Title: Homo sapiens Polycystin-1-like protein 2 (PKD1L2)

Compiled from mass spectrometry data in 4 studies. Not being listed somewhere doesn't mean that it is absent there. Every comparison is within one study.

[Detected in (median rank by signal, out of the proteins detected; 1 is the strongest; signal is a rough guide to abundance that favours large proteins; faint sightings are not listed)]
• AMO-1 cells: #530 of 5300 (1 study)
• skeletal muscle: #2100 of 5100 (1 study)

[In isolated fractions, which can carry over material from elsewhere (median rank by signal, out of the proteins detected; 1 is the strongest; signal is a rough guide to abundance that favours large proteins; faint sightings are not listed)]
• T47D cells, mitochondria: #540 of 2100 (1 study)

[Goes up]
• day 60 vs day 5 of maturation, cTnC D65A mutant [human iPSC-derived cardiomyocytes]: 4.3-fold (n=3)